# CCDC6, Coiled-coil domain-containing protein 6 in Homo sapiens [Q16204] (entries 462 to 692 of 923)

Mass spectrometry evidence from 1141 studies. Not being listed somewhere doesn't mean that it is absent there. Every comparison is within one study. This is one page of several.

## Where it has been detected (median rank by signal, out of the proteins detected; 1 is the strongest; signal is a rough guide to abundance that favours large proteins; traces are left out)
- colorectal tumor; no. 1700 of 4000 (5 studies, 1500 to 3600)
- MelJuSo cells; no. 2200 of 6700 (1 study)
- bone marrow reticulocytes; no. 1100 of 1700 (1 study)
- pancreatic islets; no. 1900 of 4700 (3 studies, 62 to 2000)
- PL-21 cells; no. 2100 of 5700 (1 study)
- A375 cells; no. 2100 of 6000 (12 studies, middle half 1600 to 2700)
- THP-1 cells; no. 2100 of 5900 (13 studies, middle half 1700 to 2400)
- HCCLM3 cells; no. 2100 of 5800 (1 study)
- kidney; no. 1800 of 4200 (4 studies, 1100 to 2000)
- RC-K8 cells; no. 2500 of 7800 (1 study)
- bronchial epithelial cells; no. 1700 of 3700 (3 studies, 1200 to 2100)
- SQ20B cells; no. 1600 of 3200 (1 study)
- cultured cancer cells; no. 2500 of 8300 (1 study)
- N/TERT keratinocytes; no. 1900 of 4700 (1 study)
- exocrine pancreas; no. 2100 of 5800 (2 studies, 2000 to 2300)
- naive pluripotent stem cells; no. 1800 of 4300 (1 study)
- 92-1 cells; no. 1500 of 2900 (1 study)
- HGEK-16 gingival keratinocytes (Homo sapiens with Aggregatibacter aphrophilus); no. 1600 of 3300 (1 study)
- oral squamous cell carcinoma; no. 1900 of 4600 (1 study)
- SK-N-BE(2) cells; no. 2300 of 6600 (2 studies, 1900 to 2700)
- epithelium overlying fibroblastic foci; no. 1400 of 2500 (1 study)
- urine; no. 1300 of 2300 (1 study)
- pancreatic neuroendocrine neoplasm; no. 2400 of 7000 (1 study)
- OCI-AML5 cells; no. 2200 of 5900 (1 study)
- cytotrophoblast progenitor cells; no. 1500 of 2900 (1 study)
- H4 cells; no. 2000 of 5100 (1 study)
- HFE cells; no. 1200 of 1700 (1 study)
- KM12 cells; no. 2100 of 5500 (2 studies, 1400 to 2800)
- RD cells; no. 2500 of 7700 (2 studies, 1700 to 3200)
- SCC61 cells; no. 1600 of 3300 (1 study)
- HMEC-1 cells; no. 1600 of 3300 (1 study)
- liver sinusoidal endothelial cells; no. 2300 of 6800 (1 study)
- OCI-AML3 cells; no. 1900 of 4300 (3 studies, 1500 to 2500)
- gingival crevicular fluid (Homo sapiens with microbial community); no. 1400 of 2500 (1 study)
- SK-MEL-2 cells; no. 2300 of 6600 (1 study)
- LUHMES cells; no. 2000 of 4700 (2 studies, 1700 to 2200)
- KGN cells; no. 1800 of 4100 (3 studies, 1800 to 2100)
- cardiac organoids; no. 2000 of 5100 (2 studies, 1300 to 2800)
- colon mucosa; no. 1900 of 4200 (3 studies, 1600 to 2000)
- Ewing sarcoma cells; no. 2400 of 7300 (1 study)
- paraganglioma; no. 1700 of 3500 (1 study)
- granulosa cells; no. 1800 of 4000 (4 studies, 660 to 2200)
- hepatic progenitor cells; no. 1700 of 3400 (1 study)
- pancreatic β-like cell spheroids; no. 1400 of 2400 (1 study)
- brain microvascular endothelial cells; no. 2000 of 4900 (5 studies, 1800 to 2400)
- bone marrow mesenchymal progenitor cells; no. 1700 of 3500 (1 study)
- transplanted colon organoids; no. 2000 of 4700 (1 study)
- VCaP cells; no. 2300 of 6300 (2 studies, 2200 to 2500)
- Hs 578T cells; no. 2200 of 5800 (1 study)
- BxPC-3 cells; no. 1700 of 3300 (3 studies, 1100 to 1900)
- urinary bladder; no. 2000 of 4600 (1 study)
- SGBS preadipocytes; no. 1500 of 2600 (1 study)
- LM2 cells; no. 2600 of 7400 (1 study)
- right atrium; no. 2200 of 5200 (2 studies, 1800 to 2600)
- NUGC cells; no. 1400 of 2200 (1 study)
- brainstem organoids; no. 1600 of 3000 (1 study)
- olfactory bulb; no. 1600 of 3000 (2 studies, 1600 to 1700)
- triple-negative breast cancer cells; no. 1400 of 2300 (1 study)
- OV81.2 cells; no. 2600 of 7200 (1 study)
- colon organoids; no. 1700 of 3300 (3 studies, 1000 to 2000)
- JSQ-3 cells; no. 1700 of 3300 (1 study)
- colon cancer cells; no. 2400 of 6100 (1 study)
- HGEK-16 gingival keratinocytes (Homo sapiens with Aggregatibacter actinomycetemcomitans); no. 1700 of 3300 (1 study)
- differentiated neurons; no. 1700 of 3200 (1 study)
- Purkinje cells; no. 1800 of 3400 (1 study)
- heart; no. 1600 of 2800 (1 study)
- KYSE-270 cells; no. 2800 of 8300 (1 study)
- cholangiocytes; no. 2600 of 7500 (1 study)
- endothelial cells; no. 2000 of 4300 (1 study)
- neuroepithelial stem cells; no. 1700 of 3200 (1 study)
- AML cells; no. 2400 of 5800 (4 studies, 1500 to 3200)
- HGEK-16 gingival keratinocytes (Homo sapiens with Aggregatibacter aphrophilus with Aggregatibacter actinomycetemcomitans); no. 1800 of 3300 (1 study)
- MKL-1 cells (Homo sapiens with Merkel cell polyomavirus); no. 1900 of 3900 (1 study)
- WM239A cells; no. 2600 of 7200 (1 study)
- left atrium; no. 2200 of 5300 (1 study)
- nasal epithelium ALI culture (Homo sapiens with Severe acute respiratory syndrome coronavirus 2); no. 2000 of 4300 (1 study)
- ML-2 cells; no. 2400 of 5800 (1 study)
- high-grade glioma; no. 2100 of 4600 (1 study)
- infrarenal aorta; no. 1500 of 2300 (1 study)
- OPM-2 cells; no. 2800 of 8100 (1 study)
- SW480 cells; no. 2600 of 6900 (7 studies, 980 to 3100)
- RMG-1 cells; no. 1600 of 2500 (1 study)
- melanoma tumor; no. 1600 of 2700 (1 study)
- coronary artery endothelial cells; no. 2200 of 4700 (3 studies, 1400 to 2400)
- T cells; no. 2000 of 3900 (6 studies, 1200 to 2700)
- QH cells; no. 1900 of 3500 (1 study)
- 786-O cells; no. 1500 of 2200 (1 study)
- nasal epithelium ALI culture; no. 2100 of 4300 (1 study)
- vertebra; no. 2400 of 5700 (1 study)
- liver metastasis; no. 2700 of 7000 (1 study)
- carotid atherosclerotic plaque; no. 2100 of 4400 (1 study)
- RH36 cells; no. 2100 of 4300 (1 study)
- C3A cells; no. 1900 of 3400 (1 study)
- HMC3 cells; no. 2900 of 8100 (2 studies, 2300 to 3400)
- thyroid gland; no. 2000 of 4100 (2 studies, 2000 to 2100)
- HFF-1 cells (Homo sapiens with Human betaherpesvirus 5); no. 2300 of 5100 (1 study)
- LPS141 cells; no. 2600 of 6600 (1 study)
- premotor cortex; no. 1900 of 3700 (1 study)
- Tig120 fibroblasts; no. 1900 of 3500 (1 study)
- UPMM2 cells; no. 1800 of 3000 (1 study)
- myotubes; no. 2200 of 4800 (1 study)
- glomerulus; no. 1700 of 2900 (2 studies, 1100 to 2400)
- MM.1S cells; no. 2600 of 6400 (6 studies, 1300 to 3500)
- CCRF-CEM cells; no. 1900 of 3600 (1 study)
- jejunal enterocytes; no. 2500 of 6200 (1 study)
- honeycomb cyst airway; no. 1900 of 3500 (1 study)
- HepAD38 cells; no. 2100 of 4400 (1 study)
- iPSC-derived podocytes; no. 1900 of 3400 (1 study)
- PEER cells; no. 1900 of 3400 (1 study)
- parietal cortex; no. 2000 of 3700 (1 study)
- Ewing sarcoma xenograft tumors (Homo sapiens with Mus musculus); no. 2400 of 5600 (1 study)
- interventricular septum; no. 2400 of 5400 (1 study)
- KARPAS-45 cells; no. 1900 of 3400 (1 study)
- craniopharyngioma; no. 2400 of 5300 (1 study)
- HEK293T cells (Homo sapiens with Severe acute respiratory syndrome coronavirus 2); no. 2400 of 5200 (1 study)
- bile duct; no. 2200 of 4600 (1 study)
- WaGa cells (Homo sapiens with Merkel cell polyomavirus); no. 2100 of 4200 (1 study)
- peripheral blood leukocytes; no. 2100 of 4100 (1 study)
- JJN-3 cells; no. 3000 of 8400 (1 study)
- placenta barrier model; no. 2800 of 7000 (1 study)
- kidney tubules; no. 2300 of 5000 (1 study)
- Patu-T cells; no. 1700 of 2800 (1 study)
- PSN1 cells; no. 3100 of 8900 (1 study)
- jejunal enteroids; no. 2700 of 6700 (1 study)
- SK-N-BE(2) cells (Homo sapiens with Human alphaherpesvirus 3); no. 2500 of 5600 (1 study)
- OCI cells; no. 1800 of 2900 (1 study)
- SK-N-SH cells (Homo sapiens with Severe acute respiratory syndrome coronavirus 2); no. 2300 of 4600 (1 study)
- pancreatic stellate cells; no. 2200 of 4200 (1 study)
- H1792 cells; no. 1800 of 2900 (1 study)
- fibroblasts (Homo sapiens with Human betaherpesvirus 5); no. 2800 of 6900 (1 study)
- MOLT-4 cells; no. 2500 of 5600 (2 studies, 1900 to 3100)
- skull; no. 2400 of 5100 (1 study)
- BT40 cells; no. 2300 of 4600 (1 study)
- THP-1 macrophages; no. 2500 of 5500 (7 studies, 1200 to 3600)
- occipital cortex; no. 2100 of 3800 (1 study)
- medulla oblongata; no. 1800 of 2900 (1 study)
- pluripotent stem cell-derived neurons; no. 2200 of 4100 (1 study)
- retinal pigment epithelium; no. 2900 of 7100 (1 study)
- A673 cells; no. 2600 of 5900 (2 studies, 2100 to 3100)
- frontal lobe; no. 1900 of 3000 (1 study)
- H226 cells; no. 1900 of 3100 (1 study)
- thoracic aorta; no. 2800 of 6800 (1 study)
- JeKo-1 cells; no. 2600 of 5500 (1 study)
- iPSC-derived macrophages; no. 2300 of 4500 (4 studies, 1600 to 2900)
- CHLA-266 cells; no. 1800 of 2700 (1 study)
- THP-1 cells (Homo sapiens with Semliki Forest virus); no. 2400 of 4900 (1 study)
- kidney cortex; no. 2700 of 6200 (1 study)
- peripheral blood leukemia cells; no. 2600 of 5600 (3 studies, 2600 to 3000)
- induced regulatory T cells; no. 2100 of 3500 (1 study)
- UPMD2 cells; no. 2000 of 3200 (1 study)
- umbilical vein endothelial cells; no. 2700 of 5900 (3 studies, 2400 to 3400)
- N/TERT-1 keratinocytes; no. 2900 of 6900 (1 study)
- NCI-H838 cells; no. 2000 of 3100 (1 study)
- SK-N-BE(2)-C cells; no. 2400 of 4700 (1 study)
- UPMM3 cells; no. 2000 of 3200 (1 study)
- LOUCY cells; no. 2200 of 3600 (1 study)
- vertebra bone marrow; no. 2600 of 5400 (1 study)
- NCI-H2030 cells; no. 2700 of 5600 (2 studies, 2000 to 3400)
- A375R cells; no. 2700 of 5600 (1 study)
- OCI-AML2 cells; no. 2600 of 5200 (2 studies, 2400 to 2800)
- MUTZ-3 cells; no. 2300 of 4200 (1 study)
- Huh7 xenograft tumor (Homo sapiens with Mus musculus); no. 2400 of 4400 (1 study)
- DKFZ-BT66 cells; no. 2700 of 5700 (1 study)
- AC16 cells (Homo sapiens with Severe acute respiratory syndrome coronavirus 2); no. 2400 of 4400 (1 study)
- iPSC-derived cardioids; no. 2500 of 4600 (1 study)
- skeletal muscle myotubes; no. 2100 of 3400 (2 studies, 2000 to 2300)
- SeAx cells; no. 2200 of 3500 (1 study)
- HGEK-16 gingival keratinocytes; no. 2000 of 3100 (1 study)
- RPMI-8226 cells; no. 2900 of 6200 (2 studies, 2100 to 3700)
- olfactory mucosa; no. 2100 of 3300 (1 study)
- HFFF-TERT fibroblasts (Homo sapiens with human cytomegalovirus); no. 2800 of 5800 (1 study)
- SK-HEP-1 cells; no. 2200 of 3600 (1 study)
- HSB-2 cells; no. 2100 of 3300 (1 study)
- organotypic epidermis; no. 3000 of 6700 (1 study)
- teratoma; no. 2200 of 3400 (1 study)
- skin tumor; no. 3000 of 6500 (1 study)
- cerebellum; no. 2300 of 3700 (2 studies, 2000 to 2500)
- BE(2)-C cells; no. 3200 of 7400 (1 study)
- DKFZ-BT40 cells; no. 2800 of 5600 (1 study)
- SiHa cells (Homo sapiens with Human papillomavirus type 16); no. 2400 of 3900 (1 study)
- pelvis bone marrow; no. 2800 of 5500 (1 study)
- RCC4 cells; no. 3000 of 6300 (1 study)
- medulloblastoma; no. 3400 of 7700 (2 studies, 3000 to 3700)
- CD8+ CAR-T cells; no. 3100 of 6400 (1 study)
- HEL cells; no. 2800 of 5500 (1 study)
- proximal tubular epithelial cells; no. 3100 of 6400 (1 study)
- placental villi; no. 2200 of 3200 (1 study)
- SK-N-SH cells (Homo sapiens with Japanese encephalitis virus); no. 2200 of 3200 (1 study)
- SK-N-SH cells (Homo sapiens with West Nile virus); no. 2200 of 3200 (1 study)
- macrophages; no. 2300 of 3600 (2 studies, 2300 to 2400)
- pelvis; no. 2900 of 5400 (1 study)
- activated CD4+ T cells; no. 2300 of 3400 (1 study)
- bladder cancer cell lines; no. 2800 of 4900 (1 study)
- LP-1 cells; no. 3600 of 8100 (1 study)
- peripheral blood AML blasts; no. 3000 of 5500 (1 study)
- femoral artery; no. 2400 of 3600 (1 study)
- IMR-90 cells; no. 3500 of 7500 (1 study)
- CD34+ bone marrow cells; no. 2600 of 4100 (1 study)
- acute myeloid leukemia cells; no. 2700 of 4300 (1 study)
- Merkel cell carcinoma xenograft tumor (Homo sapiens with Mus musculus); no. 4200 of 11000 (1 study)
- skeletal muscle; no. 2900 of 5100 (1 study)
- medulloblastoma tumor; no. 3700 of 8300 (1 study)
- temporal artery; no. 2700 of 4200 (1 study)
- jejunal mucosa; no. 3400 of 6400 (1 study)
- CD4+ CAR-T cells; no. 3000 of 5100 (1 study)
- LGG275 astrocytoma cells; no. 3100 of 5300 (1 study)
- tonsil; no. 3000 of 5000 (1 study)
- naive T cells; no. 3200 of 5400 (1 study)
- RPTEC/TERT1 cells; no. 2700 of 4000 (1 study)
- HUVEC-CS cells; no. 3400 of 5900 (1 study)
- SK-MEL-239 cells; no. 3000 of 4700 (1 study)
- K029A cells; no. 3600 of 6600 (1 study)
- left ventricle; no. 3500 of 6100 (2 studies, 2700 to 4300)
- THP-1 macrophages (Homo sapiens with Vaccinia virus); no. 3800 of 7200 (1 study)
- Burkitt lymphoma tumor; no. 3100 of 4900 (1 study)
- D283 Med cells; no. 4400 of 9600 (1 study)
- memory T cells; no. 3400 of 5500 (1 study)
- PEO1 cells; no. 3700 of 6300 (1 study)
- liver; no. 3300 of 4900 (11 studies, middle half 2900 to 3700)
- myocardium; no. 3700 of 6000 (1 study)
- blood neutrophils; no. 3400 of 5000 (1 study)
- patient-derived tumoroids; no. 4100 of 6600 (1 study)
- OV231 cells; no. 4300 of 7200 (1 study)
- NCI-H929 cells; no. 4800 of 8500 (1 study)
- iPSC-derived endothelial cells; no. 4400 of 6700 (1 study)

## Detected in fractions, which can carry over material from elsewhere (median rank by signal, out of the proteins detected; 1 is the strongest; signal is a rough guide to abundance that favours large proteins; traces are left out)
- HEK293T cells, gel filtration complex fractions; no. 180 of 1500 (1 study)
- fibroblasts, cytosol; no. 580 of 6100 (1 study)
- fibroblasts, cytosol (Homo sapiens with Murine respirovirus); no. 590 of 5900 (1 study)
- BEAS-2B cells, cytoplasm; no. 580 of 3800 (1 study)
- colorectal cancer cell lines, culture medium; no. 700 of 4100 (1 study)
- hippocampus, RIPA buffer extract; no. 770 of 4200 (1 study)